STK25 – Protein kinase domain-containing protein, Gallus gallus

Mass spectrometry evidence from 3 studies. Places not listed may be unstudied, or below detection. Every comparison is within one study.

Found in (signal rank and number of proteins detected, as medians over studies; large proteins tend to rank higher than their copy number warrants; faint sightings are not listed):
- chondrogenic micromass culture: #2800 of 5900 (1 study)
- liver: #3400 of 5300 (1 study)
- brain: #3900 of 6300 (1 study)

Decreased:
- chondrogenic micromass cultures from chicken embryonic limb bud chondroprogenitor cells | day 15 vs day 1 of chondrogenic culture | 1.6x (n=3)
- chondrogenic micromass cultures from chicken embryonic limb bud chondroprogenitor cells | day 6 vs day 1 of chondrogenic culture | 2x (n=3)